## VPS37C – vacuolar protein sorting 37 homolog C (S. cerevisiae) in Equus caballus [ENSECAP00000010610]

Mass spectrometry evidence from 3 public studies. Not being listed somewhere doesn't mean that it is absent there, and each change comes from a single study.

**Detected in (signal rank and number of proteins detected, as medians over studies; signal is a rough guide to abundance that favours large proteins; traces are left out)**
superficial digital flexor tendon [no. 2400 of 4600 (1 study)]
myofibroblasts [no. 2100 of 3200 (1 study)]
right atrium [no. 2700 of 4800 (1 study)]
deep digital flexor tendon [no. 2500 of 3900 (1 study)]
left atrium [no. 2700 of 4500 (1 study)]
right ventricle [no. 2800 of 4600 (1 study)]
left ventricle [no. 2800 of 4500 (1 study)]